**Dmel\CG7766 (Phosphorylase b kinase regulatory subunit) in Drosophila melanogaster [B7Z134]**

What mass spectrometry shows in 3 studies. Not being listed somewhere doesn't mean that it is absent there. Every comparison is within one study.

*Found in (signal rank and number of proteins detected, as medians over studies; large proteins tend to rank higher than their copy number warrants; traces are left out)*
prepupa; no. 1000 of 6900 (1 study)
larva; no. 950 of 5000 (1 study)

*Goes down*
salm knockdown vs wild type — indirect flight muscles of adult Drosophila melanogaster — 4.1-fold (n=2)

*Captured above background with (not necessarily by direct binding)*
HA-LUBEL 1-872 pull-down vs LacZ control — anti-HA pull-downs from body-wall carcass of third-instar Drosophila melanogaster larvae expressing the transgene in muscle (Mef2-GAL4) — 4.3-fold (n=2)

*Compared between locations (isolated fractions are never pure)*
jump muscle vs flight muscle — Drosophila melanogaster — 7-fold lower (n=2)